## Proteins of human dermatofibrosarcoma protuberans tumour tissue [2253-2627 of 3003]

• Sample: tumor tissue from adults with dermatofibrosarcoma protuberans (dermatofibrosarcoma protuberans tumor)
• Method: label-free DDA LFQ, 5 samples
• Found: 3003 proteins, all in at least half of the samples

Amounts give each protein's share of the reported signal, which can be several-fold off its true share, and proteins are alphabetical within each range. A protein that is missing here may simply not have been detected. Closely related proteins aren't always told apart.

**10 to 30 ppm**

| gene | description |
| --- | --- |
| AAMDC | Mth938 domain-containing protein |
| AASDHPPT | L-aminoadipate-semialdehyde dehydrogenase-phosphopantetheinyl transferase |
| ABHD10 | Palmitoyl-protein thioesterase ABHD10, mitochondrial |
| ABHD12 | Lysophosphatidylserine lipase ABHD12 |
| ABI1 | Abl interactor 1 |
| ABLIM1 | Actin-binding LIM protein 1 |
| ACSL3 | Fatty acid CoA ligase Acsl3 |
| ACSS3 | Acyl-CoA synthetase short-chain family member 3, mitochondrial |
| ACTR10 | Actin-related protein 10 |
| ADAM17 | Disintegrin and metalloproteinase domain-containing protein 17 |
| ADGRA2 | Adhesion G protein-coupled receptor A2 |
| ADH1C | Alcohol dehydrogenase 1C |
| ADI1 | Acireductone dioxygenase |
| AGK | Acylglycerol kinase, mitochondrial |
| AGO2 | Protein argonaute-2 |
| AIMP2 | Aminoacyl tRNA synthase complex-interacting multifunctional protein 2 |
| AK4 | Adenylate kinase 4, mitochondrial |
| ALDH3A2 | Aldehyde dehydrogenase family 3 member A2 |
| ALDH4A1 | Delta-1-pyrroline-5-carboxylate dehydrogenase, mitochondrial |
| ALG5 | Dolichyl-phosphate beta-glucosyltransferase |
| ALX4 | Homeobox protein aristaless-like 4 |
| ANKH | Mineralization regulator ANKH |
| AP3S1 | AP-3 complex subunit sigma-1 |
| ARAP3 | Arf-GAP with Rho-GAP domain, ANK repeat and PH domain-containing protein 3 |
| ARHGEF10 | Rho guanine nucleotide exchange factor 10 |
| ARHGEF11 | Rho guanine nucleotide exchange factor 11 |
| ARIH1 | E3 ubiquitin-protein ligase ARIH1 |
| ARSD | Arylsulfatase D |
| AS3MT | Arsenite methyltransferase |
| ATE1 | Arginyl-tRNA--protein transferase 1 |
| ATP6V1C1 | V-type proton ATPase subunit C 1 |
| ATP6V1D | V-type proton ATPase subunit D |
| ATP6V1E1 | V-type proton ATPase subunit E 1 |
| ATP6V1G1 | V-type proton ATPase subunit G 1 |
| BACC1 | BPTF-associated chromatin complex component 1 |
| BCL2L13 | Bcl-2-like protein 13 |
| BOLA2 | BolA-like protein 2 |
| BOP1 | Ribosome biogenesis protein BOP1 |
| BPGM | Bisphosphoglycerate mutase |
| BST1 | ADP-ribosyl cyclase/cyclic ADP-ribose hydrolase 2 |
| BTN3A3 | Butyrophilin subfamily 3 member A3 |
| C12orf57 | Protein C10 |
| C1R | Complement C1r subcomponent |
| C6 | Complement component C6 |
| CAMK1 | Calcium/calmodulin-dependent protein kinase type 1 |
| CARMIL1 | F-actin-uncapping protein LRRC16A |
| CASKIN2 | Caskin-2 |
| CASP1 | Caspase-1 |
| CAVIN2 | Caveolae-associated protein 2 |
| CCDC90B | Coiled-coil domain-containing protein 90B, mitochondrial |
| CCDC93 | Coiled-coil domain-containing protein 93 |
| CDK11A/CDK11B | Cyclin-dependent kinase 11A |
| CEP170 | Centrosomal protein of 170 kDa |
| CETN2 | Centrin-2 |
| CGGBP1 | CGG triplet repeat-binding protein 1 |
| CHMP3 | Charged multivesicular body protein 3 |
| CLIP1 | CAP-Gly domain-containing linker protein 1 |
| CLPTM1 | Putative lipid scramblase CLPTM1 |
| CLPTM1L | Cleft lip and palate transmembrane protein 1-like protein |
| COA3 | Cytochrome c oxidase assembly factor 3 homolog, mitochondrial |
| COASY | Bifunctional coenzyme A synthase |
| COG2 | Conserved oligomeric Golgi complex subunit 2 |
| COG3 | Conserved oligomeric Golgi complex subunit 3 |
| COG4 | Conserved oligomeric Golgi complex subunit 4 |
| COMMD3-BMI1 | COMMD3-BMI1 readthrough |
| COMMD4 | COMM domain-containing protein 4 |
| COMMD8 | COMM domain-containing protein 8 |
| COX7A2 | Cytochrome c oxidase subunit 7A2, mitochondrial |
| CPQ | Carboxypeptidase Q |
| CREB1 | Cyclic AMP-responsive element-binding protein 1 |
| CTSA | Lysosomal protective protein |
| CTSC | Dipeptidyl peptidase 1 |
| CUL1 | Cullin-1 |
| CUL2 | Cullin-2 |
| CUL4A | Cullin-4A |
| CYP20A1 | Cytochrome P450 20A1 |
| CYP7B1 | Cytochrome P450 7B1 |
| CYTH3 | Cytohesin-3 |
| DBR1 | Lariat debranching enzyme |
| DBT | Lipoamide acyltransferase component of branched-chain alpha-keto acid dehydrogenase complex, mitochondrial |
| DCP1A | mRNA-decapping enzyme 1A |
| DCUN1D1 | DCN1-like protein 1 |
| DERA | Deoxyribose-phosphate aldolase |
| DHRS4 | Dehydrogenase/reductase SDR family member 4 |
| DNAJB6 | DnaJ homolog subfamily B member 6 |
| DNAJC5 | DnaJ homolog subfamily C member 5 |
| DPF2 | Zinc finger protein ubi-d4 |
| DPM1 | Dolichol-phosphate mannosyltransferase subunit 1 |
| DUSP23 | Dual specificity protein phosphatase 23 |
| DUT | Deoxyuridine 5'-triphosphate nucleotidohydrolase, mitochondrial |
| EIF1AX/EIF1AY | Eukaryotic translation initiation factor 1A, X-chromosomal |
| EIF2B1 | Translation initiation factor eIF2B subunit alpha |
| EIF2B3 | Translation initiation factor eIF2B subunit gamma |
| EIF2B5 | Translation initiation factor eIF2B subunit epsilon |
| EIF3J | Eukaryotic translation initiation factor 3 subunit J |
| ELP1 | Elongator complex protein 1 |
| EMC3 | ER membrane protein complex subunit 3 |
| EML2 | Echinoderm microtubule-associated protein-like 2 |
| ERBIN | Erbin |
| ERLIN1 | Erlin-1 |
| ETFDH | Electron transfer flavoprotein-ubiquinone oxidoreductase, mitochondrial |
| EXOC2 | Exocyst complex component 2 |
| EXOC4 | Exocyst complex component 4 |
| EXOC5 | Exocyst complex component 5 |
| EXOC7 | Exocyst complex component 7 |
| EXOC8 | Exocyst complex component 8 |
| FABP3 | Fatty acid-binding protein, heart |
| FAHD2A | Oxaloacetate tautomerase FAHD2A, mitochondrial |
| FAM114A2 | Protein FAM114A2 |
| FBLIM1 | Filamin-binding LIM protein 1 |
| FEN1 | Flap endonuclease 1 |
| FGF1 | Fibroblast growth factor 1 |
| FKBP11 | Peptidyl-prolyl cis-trans isomerase FKBP11 |
| FKBP8 | Peptidyl-prolyl cis-trans isomerase FKBP8 |
| FLYWCH2 | FLYWCH family member 2 |
| FOLR2 | Folate receptor beta |
| FSTL1 | Follistatin-related protein 1 |
| FTSJ3 | pre-rRNA 2'-O-ribose RNA methyltransferase FTSJ3 |
| FXN | Frataxin, mitochondrial |
| GAK | Cyclin-G-associated kinase |
| GALNS | N-acetylgalactosamine-6-sulfatase |
| GALT | Galactose-1-phosphate uridylyltransferase |
| GATAD2B | Transcriptional repressor p66-beta |
| GGA1 | ADP-ribosylation factor-binding protein GGA1 |
| GGPS1 | Geranylgeranyl pyrophosphate synthase |
| GIMAP4 | GTPase IMAP family member 4 |
| GLRX3 | Glutaredoxin-3 |
| GLYR1 | Cytokine-like nuclear factor N-PAC |
| GOLPH3 | Golgi phosphoprotein 3 |
| GOLT1B | Vesicle transport protein GOT1B |
| GOPC | Golgi-associated PDZ and coiled-coil motif-containing protein |
| GOSR2 | Golgi SNAP receptor complex member 2 |
| GPC6 | Glypican-6 |
| GSK3B | Glycogen synthase kinase-3 beta |
| GTF2A1 | Transcription initiation factor IIA subunit 1 |
| HAAO | 3-hydroxyanthranilate 3,4-dioxygenase |
| HCLS1 | Hematopoietic lineage cell-specific protein |
| HDAC6 | Protein deacetylase HDAC6 |
| HERC4 | Probable E3 ubiquitin-protein ligase HERC4 |
| HMGCL | Hydroxymethylglutaryl-CoA lyase, mitochondrial |
| HPCAL4 | Hippocalcin-like protein 4 |
| HS2ST1 | Heparan sulfate 2-O-sulfotransferase 1 |
| HSPA4L | Heat shock 70 kDa protein 4L |
| HTATSF1 | 17S U2 SnRNP complex component HTATSF1 |
| HTT | Huntingtin |
| IDH3B | Isocitrate dehydrogenase [NAD] subunit beta, mitochondrial |
| IDI1 | Isopentenyl-diphosphate Delta-isomerase 1 |
| IFITM3 | Interferon-induced transmembrane protein 3 |
| IFT27 | Intraflagellar transport protein 27 homolog |
| IGFBP4 | Insulin-like growth factor-binding protein 4 |
| IGHD | Immunoglobulin heavy constant delta |
| IGKV1-27 | Immunoglobulin kappa variable 1-27 |
| IK | Protein Red |
| IKBKG | NF-kappa-B essential modulator |
| IMPACT | Protein IMPACT |
| INTS3 | Integrator complex subunit 3 |
| IPO11 | Importin-11 |
| IPO8 | Importin-8 |
| IQGAP2 | Ras GTPase-activating-like protein IQGAP2 |
| IRF2BP1 | Interferon regulatory factor 2-binding protein 1 |
| IRF3 | Interferon regulatory factor 3 |
| ISG15 | Ubiquitin-like protein ISG15 |
| ITGA7 | Integrin alpha-7 |
| ITM2B | Integral membrane protein 2B |
| ITPRIP | Inositol 1,4,5-trisphosphate receptor-interacting protein |
| JMJD6 | Bifunctional arginine demethylase and lysyl-hydroxylase JMJD6 |
| KDM1A | Lysine-specific histone demethylase 1A |
| KIRREL1 | Kin of IRRE-like protein 1 |
| LGMN | Legumain |
| LRRC40 | Leucine-rich repeat-containing protein 40 |
| LRRC57 | Leucine-rich repeat-containing protein 57 |
| LSM14B | Protein LSM14 homolog B |
| LSM4 | U6 snRNA-associated Sm-like protein LSm4 |
| LSS | Lanosterol synthase |
| LYPLAL1 | Lysophospholipase-like protein 1 |
| LZTS1 | Leucine zipper putative tumor suppressor 1 |
| MAN2B2 | Epididymis-specific alpha-mannosidase |
| MAPKAPK2 | MAP kinase-activated protein kinase 2 |
| MATN2 | Matrilin-2 |
| MAVS | Mitochondrial antiviral-signaling protein |
| METAP1 | Methionine aminopeptidase 1 |
| METTL3 | N(6)-adenosine-methyltransferase catalytic subunit METTL3 |
| MFAP1 | Microfibrillar-associated protein 1 |
| MOB1A/MOB1B | MOB kinase activator 1A |
| MRI1 | Methylthioribose-1-phosphate isomerase |
| MSH6 | DNA mismatch repair protein Msh6 |
| MTA1 | Metastasis-associated protein MTA1 |
| MVD | Diphosphomevalonate decarboxylase |
| MYBBP1A | Myb-binding protein 1A |
| MYL6B | Myosin light chain 6B |
| NAGLU | Alpha-N-acetylglucosaminidase |
| NAT10 | RNA cytidine acetyltransferase |
| NBAS | NBAS subunit of NRZ tethering complex |
| NCK1 | SH2/SH3 adapter protein NCK1 |
| NCLN | BOS complex subunit NCLN |
| NDUFB8 | NADH dehydrogenase [ubiquinone] 1 beta subcomplex subunit 8, mitochondrial |
| NEO1 | Neogenin |
| NF2 | Merlin |
| NHERF2 | Na(+)/H(+) exchange regulatory cofactor NHE-RF2 |
| NIF3L1 | NIF3-like protein 1 |
| NME3 | Nucleoside diphosphate kinase 3 |
| NOTCH3 | Neurogenic locus notch homolog protein 3 |
| NUBP2 | Cytosolic Fe-S cluster assembly factor NUBP2 |
| NUDCD1 | NudC domain-containing protein 1 |
| NUDT16L1 | Tudor-interacting repair regulator protein |
| NUDT4/NUDT4B | Diphosphoinositol polyphosphate phosphohydrolase 2 |
| NUDT9 | ADP-ribose pyrophosphatase, mitochondrial |
| NUP133 | Nuclear pore complex protein Nup133 |
| NUP85 | Nuclear pore complex protein Nup85 |
| NXN | Nucleoredoxin |
| OAF | Out at first protein homolog |
| OCIAD1 | OCIA domain-containing protein 1 |
| OGA | Protein O-GlcNAcase |
| OGFR | Opioid growth factor receptor |
| OPLAH | 5-oxoprolinase |
| PACS1 | Phosphofurin acidic cluster sorting protein 1 |
| PAF1 | RNA polymerase II-associated factor 1 homolog |
| PAIP1 | Polyadenylate-binding protein-interacting protein 1 |
| PAXX | Protein PAXX |
| PCIF1 | mRNA (2'-O-methyladenosine-N(6)-)-methyltransferase |
| PCYOX1L | Prenylcysteine oxidase 1-like |
| PDLIM4 | PDZ and LIM domain protein 4 |
| PDP1 | [Pyruvate dehydrogenase [acetyl-transferring]]-phosphatase 1, mitochondrial |
| PDS5A | Sister chromatid cohesion protein PDS5 homolog A |
| PDXDC1 | Pyridoxal-dependent decarboxylase domain-containing protein 1 |
| PECAM1 | Platelet endothelial cell adhesion molecule |
| PEX19 | Peroxisomal biogenesis factor 19 |
| PGP | Glycerol-3-phosphate phosphatase |
| PHYHD1 | Phytanoyl-CoA dioxygenase domain-containing protein 1 |
| PIGT | GPI-anchor transamidase component PIGT |
| PKN1 | Serine/threonine-protein kinase N1 |
| PLA2R1 | Secretory phospholipase A2 receptor |
| PLCB3 | 1-phosphatidylinositol 4,5-bisphosphate phosphodiesterase beta-3 |
| PLEKHA2 | Pleckstrin homology domain-containing family A member 2 |
| PLEKHA5 | Pleckstrin homology domain-containing family A member 5 |
| PLIN1 | Perilipin-1 |
| PLOD3 | Multifunctional procollagen lysine hydroxylase and glycosyltransferase LH3 |
| PLRG1 | Pleiotropic regulator 1 |
| PLVAP | Plasmalemma vesicle-associated protein |
| PLXNA1 | Plexin-A1 |
| POGLUT1 | Protein O-glucosyltransferase 1 |
| POGLUT2 | Protein O-glucosyltransferase 2 |
| POGZ | Pogo transposable element with ZNF domain |
| POLB | DNA polymerase beta |
| POLR2C | DNA-directed RNA polymerase II subunit RPB3 |
| PON1 | Serum paraoxonase/arylesterase 1 |
| PPIC | Peptidyl-prolyl cis-trans isomerase C |
| PPP1CC | Serine/threonine-protein phosphatase PP1-gamma catalytic subunit |
| PPP1R12C | Protein phosphatase 1 regulatory subunit 12C |
| PPP6C | Serine/threonine-protein phosphatase 6 catalytic subunit |
| PPP6R2 | Serine/threonine-protein phosphatase 6 regulatory subunit 2 |
| PRKACB | cAMP-dependent protein kinase catalytic subunit beta |
| PRPF4 | U4/U6 small nuclear ribonucleoprotein Prp4 |
| PRPF40A | Pre-mRNA-processing factor 40 homolog A |
| PRPH | Peripherin |
| PRPSAP2 | Phosphoribosyl pyrophosphate synthase-associated protein 2 |
| PSAT1 | Phosphoserine aminotransferase |
| PSMB10 | Proteasome subunit beta type-10 |
| PSMD9 | 26S proteasome non-ATPase regulatory subunit 9 |
| PTK2 | Focal adhesion kinase 1 |
| PTN | Pleiotrophin |
| PTPN13 | Tyrosine-protein phosphatase non-receptor type 13 |
| PTPRC | Receptor-type tyrosine-protein phosphatase C |
| PTPRK | Receptor-type tyrosine-protein phosphatase kappa |
| PTPRM | Receptor-type tyrosine-protein phosphatase mu |
| PTPRS | Receptor-type tyrosine-protein phosphatase S |
| PUM1 | Pumilio homolog 1 |
| RAB11FIP5 | Rab11 family-interacting protein 5 |
| RAB3GAP1 | Rab3 GTPase-activating protein catalytic subunit |
| RAB3GAP2 | Rab3 GTPase-activating protein non-catalytic subunit |
| RAB4A | Ras-related protein Rab-4A |
| RAB8A | Ras-related protein Rab-8A |
| RAB9A | Ras-related protein Rab-9A |
| RABL6 | Rab-like protein 6 |
| RANBP6 | Ran-binding protein 6 |
| RBM42 | RNA-binding protein 42 |
| RBPMS | RNA-binding protein with multiple splicing |
| RCOR3 | REST corepressor 3 |
| RDH14 | Retinol dehydrogenase 14 |
| REPS1 | RalBP1-associated Eps domain-containing protein 1 |
| REXO2 | Oligoribonuclease, mitochondrial |
| RHBDF1 | Inactive rhomboid protein 1 |
| RHOT1 | Mitochondrial Rho GTPase 1 |
| RIGI | Antiviral innate immune response receptor RIG-I |
| RNF170 | E3 ubiquitin-protein ligase RNF170 |
| RPLP1 | Large ribosomal subunit protein P1 |
| RPRD2 | Regulation of nuclear pre-mRNA domain-containing protein 2 |
| RPS27 | Small ribosomal subunit protein eS27 |
| RRAGC/RRAGD | Ras-related GTP-binding protein C |
| RRAS2 | Ras-related protein R-Ras2 |
| SBF1 | Myotubularin-related protein 5 |
| SCCPDH | Saccharopine dehydrogenase-like oxidoreductase |
| SCFD2 | Sec1 family domain-containing protein 2 |
| SCLY | Selenocysteine lyase |
| SCYL1 | N-terminal kinase-like protein |
| SDF4 | 45 kDa calcium-binding protein |
| SEC24A | Protein transport protein Sec24A |
| SELENOF | Selenoprotein F |
| SETD7 | Histone-lysine N-methyltransferase SETD7 |
| SH3GLB1 | Endophilin-B1 |
| SIPA1 | Signal-induced proliferation-associated protein 1 |
| SKIC3 | Superkiller complex protein 3 |
| SLC27A1 | Long-chain fatty acid transport protein 1 |
| SLFN5 | Schlafen family member 5 |
| SLIT3 | Slit homolog 3 protein |
| SMARCB1 | SWI/SNF-related matrix-associated actin-dependent regulator of chromatin subfamily B member 1 |
| SMARCC1 | SWI/SNF complex subunit SMARCC1 |
| SMARCE1 | SWI/SNF-related matrix-associated actin-dependent regulator of chromatin subfamily E member 1 |
| SNAP23 | Synaptosomal-associated protein 23 |
| SNED1 | Sushi, nidogen and EGF-like domain-containing protein 1 |
| SPART | Spartin |
| SPCS1 | Signal peptidase complex subunit 1 |
| SRPRB | Signal recognition particle receptor subunit beta |
| SRR | Serine racemase |
| SRSF11 | Serine/arginine-rich splicing factor 11 |
| STAM2 | Signal transducing adapter molecule 2 |
| STK38 | Serine/threonine-protein kinase 38 |
| SUGP2 | SURP and G-patch domain-containing protein 2 |
| SUOX | Sulfite oxidase, mitochondrial |
| SVEP1 | Sushi, von Willebrand factor type A, EGF and pentraxin domain-containing protein 1 |
| SYMPK | Symplekin |
| SYNPO | Synaptopodin |
| TATDN1 | Deoxyribonuclease TATDN1 |
| TBC1D5 | TBC1 domain family member 5 |
| TBCE | Tubulin-specific chaperone E |
| TBL2 | Transducin beta-like protein 2 |
| THEM6 | Protein THEM6 |
| THTPA | Thiamine-triphosphatase |
| THYN1 | Thymocyte nuclear protein 1 |
| TIMM50 | Mitochondrial import inner membrane translocase subunit TIM50 |
| TIMP2 | Metalloproteinase inhibitor 2 |
| TMED1 | Transmembrane emp24 domain-containing protein 1 |
| TMED5 | Transmembrane emp24 domain-containing protein 5 |
| TMEM165 | Putative divalent cation/proton antiporter TMEM165 |
| TNPO3 | Transportin-3 |
| TOM1L2 | TOM1-like protein 2 |
| TOP1 | DNA topoisomerase 1 |
| TPBG | Trophoblast glycoprotein |
| TPRKB | EKC/KEOPS complex subunit TPRKB |
| TRAP1 | Heat shock protein 75 kDa, mitochondrial |
| TRAPPC4 | Trafficking protein particle complex subunit 4 |
| TRIM21 | E3 ubiquitin-protein ligase TRIM21 |
| TRIM47 | E3 ubiquitin-protein ligase TRIM47 |
| TRIM65 | E3 ubiquitin-protein ligase TRIM65 |
| TRIP11 | Thyroid receptor-interacting protein 11 |
| TRIR | Telomerase RNA component interacting RNase |
| TRMT112 | Multifunctional methyltransferase subunit TRM112-like protein |
| TRNT1 | CCA tRNA nucleotidyltransferase 1, mitochondrial |
| TSC22D4 | TSC22 domain family protein 4 |
| TUBA1C | Tubulin alpha-1C chain |
| TUBGCP2 | Gamma-tubulin complex component 2 |
| TXNRD1 | Thioredoxin reductase 1, cytoplasmic |
| UAP1 | UDP-N-acetylhexosamine pyrophosphorylase |
| UBA7 | Ubiquitin-like modifier-activating enzyme 7 |
| UBE2B | Ubiquitin-conjugating enzyme E2 B |
| UBTD2 | Ubiquitin domain-containing protein 2 |
| USP11 | Ubiquitin carboxyl-terminal hydrolase 11 |
| VIRMA | Protein virilizer homolog |
| VPS16 | Vacuolar protein sorting-associated protein 16 homolog |
| VPS25 | Vacuolar protein-sorting-associated protein 25 |
| VPS45 | Vacuolar protein sorting-associated protein 45 |
| VPS4A | Vacuolar protein sorting-associated protein 4A |
| VWA2 | von Willebrand factor A domain-containing protein 2 |
| WASH3P/WASH2P/WASHC1/… | Putative WAS protein family homolog 3 |
| WASHC4 | WASH complex subunit 4 |
| WBP2 | WW domain-binding protein 2 |
| WDR26 | WD repeat-containing protein 26 |
| WDR82 | WD repeat-containing protein 82 |
| WFS1 | Wolframin |
| WNK1 | Serine/threonine-protein kinase WNK1 |
| XPC | DNA repair protein complementing XP-C cells |
| ZC3H4 | Zinc finger CCCH domain-containing protein 4 |
| ZFR | Zinc finger RNA-binding protein |
| ZNF185 | Zinc finger protein 185 |
| ZNF326 | DBIRD complex subunit ZNF326 |